**Adad2 Adenosine deaminase domain containing 2 in Rattus norvegicus**

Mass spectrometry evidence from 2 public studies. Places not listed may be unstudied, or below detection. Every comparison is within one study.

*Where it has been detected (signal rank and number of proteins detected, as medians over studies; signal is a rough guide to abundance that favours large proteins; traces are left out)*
spermatocytes — rank 2200 of 4300 (1 study)
testis — rank 2600 of 5600 (1 study)
spermatids — rank 2500 of 4200 (1 study)

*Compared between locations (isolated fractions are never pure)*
testis vs kidney [Rattus norvegicus]: quantified only in testis (n=4)